**Drosophila melanogaster Trpml (SD02261p)**

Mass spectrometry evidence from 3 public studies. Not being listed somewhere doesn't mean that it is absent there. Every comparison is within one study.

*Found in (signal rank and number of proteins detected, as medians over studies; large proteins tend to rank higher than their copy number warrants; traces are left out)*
- S2R+ cells: rank 2900 of 4300 (1 study)

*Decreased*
- dissected guts of adult male Drosophila melanogaster; P. entomophila infection (16 h) vs uninfected: 2.1-fold (n=5)
- dissected guts of adult female Drosophila melanogaster; P. entomophila infection (16 h) vs uninfected: 2.6-fold (n=5)

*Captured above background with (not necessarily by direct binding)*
- streptavidin pull-downs of biotinylated proteins from flies with pan-neuronal expression of TurboID-Rab2; active TurboID-Rab2 Q65L vs inactive TurboID-Rab2 S20N: 140-fold (n=4)